HSPB1 Heat shock protein beta-1 in Sus scrofa

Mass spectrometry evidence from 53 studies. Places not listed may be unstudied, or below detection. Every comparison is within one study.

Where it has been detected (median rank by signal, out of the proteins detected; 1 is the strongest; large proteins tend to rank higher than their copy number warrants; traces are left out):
• IPEC-J2 cells (Sus scrofa with Salmonella enterica): no. 3 of 2100 (1 study)
• IPEC-J2 cells: no. 3 of 2000 (1 study)
• lung: no. 33 of 4600 (1 study)
• longissimus dorsi muscle: no. 42 of 5100 (1 study)
• heart left ventricle: no. 32 of 2400 (2 studies, 30 to 34)
• heart: no. 32 of 1700 (3 studies, 31 to 73)
• proximal colon: no. 52 of 3500 (1 study)
• pancreatic ductal organoids: no. 88 of 8300 (1 study)
• lung: no. 69 of 4200 (2 studies, 64 to 74)
• Sertoli cells: no. 9 of 59 (1 study)
• lung lower lobe: no. 71 of 3200 (1 study)
• lung upper lobe: no. 74 of 2900 (1 study)
• skeletal muscle (upper arm): no. 63 of 1600 (1 study)
• distal colon: no. 93 of 3200 (1 study)
• skeletal muscle (thigh): no. 70 of 1700 (1 study)
• skeletal muscle: no. 71 of 1800 (4 studies, 43 to 88)
• liver: no. 110 of 3700 (2 studies, 90 to 120)
• pancreas: no. 150 of 6500 (2 studies, 130 to 170)
• granulosa cells: no. 120 of 3700 (2 studies, 110 to 120)
• triceps brachii muscle: no. 62 of 950 (1 study)
• cecum: no. 130 of 3500 (1 study)
• endometrium: no. 160 of 5100 (1 study)
• peripheral blood mononuclear cells: no. 120 of 2800 (1 study)
• glomerulus: no. 84 of 1400 (1 study)
• artery: no. 110 of 2100 (1 study)
• biceps femoris muscle: no. 86 of 910 (1 study)
• duodenum: no. 170 of 3500 (1 study)
• breast: no. 140 of 2200 (1 study)
• jejunum (Sus scrofa domesticus with Porcine epidemic diarrhea virus): no. 110 of 1300 (1 study)
• airway leukocytes: no. 160 of 2400 (1 study)
• muscle satellite cells: no. 170 of 2700 (1 study)
• jejunum: no. 120 of 1300 (1 study)
• adenohypophysis: no. 180 of 2600 (1 study)
• stomach pylorus: no. 200 of 3000 (1 study)
• oocytes: no. 160 of 1700 (1 study)
• anterior pituitary cells: no. 320 of 6400 (1 study)
• small intestine submucosa: no. 150 of 1300 (1 study)
• vocal fold: no. 180 of 1600 (1 study)
• liver: no. 200 of 1500 (1 study)
• ileum: no. 300 of 3300 (1 study)
• caudate nucleus: no. 400 of 5100 (1 study)
• heart: no. 210 of 1400 (1 study)
• jejunum: no. 350 of 3500 (1 study)
• fermented sausage (Sus scrofa with Lactococcus lactis): no. 300 of 1900 (1 study)
• bladder urothelium: no. 160 of 490 (1 study)
• cerebral cortex: no. 510 of 4600 (1 study)
• skeletal muscle: no. 220 of 780 (1 study)
• kidney: no. 500 of 3300 (1 study)
• articular cartilage: no. 200 of 520 (1 study)
• retina: no. 230 of 630 (2 studies, 220 to 230)
• stomach fundus: no. 560 of 2400 (1 study)
• mandibular alveolar bone: no. 250 of 400 (1 study)
• blood plasma: no. 410 of 1000 (1 study)
• pituitary gland: no. 1700 of 6400 (1 study)

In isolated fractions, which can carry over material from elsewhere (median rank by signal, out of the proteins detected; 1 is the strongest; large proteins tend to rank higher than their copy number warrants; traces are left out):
• adrenal cortex, extracellular matrix: no. 4 of 66 (1 study)
• heart, extracellular matrix: no. 19 of 530 (1 study)
• stomach, extracellular matrix: no. 23 of 560 (1 study)
• stomach, decellularized extracellular matrix: no. 21 of 310 (1 study)
• liver, microsomes: no. 62 of 1600 (1 study)
• small intestine, decellularized extracellular matrix: no. 36 of 320 (1 study)
• artery, decellularized extracellular matrix: no. 110 of 2400 (1 study)
• oviductal fluid, extracellular vesicles: no. 36 of 180 (1 study)
• small intestine, extracellular matrix: no. 73 of 700 (1 study)
• esophagus, decellularized extracellular matrix: no. 27 of 93 (1 study)
• liver, microsomes: no. 120 of 1000 (2 studies, 54 to 190)
• kidney, cytosol: no. 200 of 1600 (1 study)
• breast, decellularized extracellular matrix: no. 190 of 1300 (1 study)
• gastric parietal cells, stimulation-associated vesicles: no. 270 of 2400 (1 study)
• gastric parietal cells, tubulovesicles: no. 350 of 2400 (1 study)
• liver, cytosol: no. 280 of 1300 (1 study)
• seminal plasma, extracellular vesicles: no. 430 of 1700 (1 study)

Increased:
• 6 months vs 0 months old, large-body Lijiang pigs [longissimus dorsi muscle of large-body Lijiang pigs]: 3-fold (n=3)
• 6 months vs 0 months old, small-body Lijiang pigs [longissimus dorsi muscle of small-body Lijiang pigs]: 2.6-fold (n=3)
• storage at 10 C for 72 hours vs fresh [exudate from pork longissimus lumborum muscle, peptides below 10 kDa]: 2.9-fold (n=3)

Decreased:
• postnatal day 7 vs adult [liver microsomes of Göttingen minipigs]: 1.5-fold (n=4)
• Duchenne muscular dystrophy model (DMD exon 52 deletion) vs wild type [skeletal muscle (tibialis cranialis) of 3.5-month-old pigs]: 1.7-fold (n=3)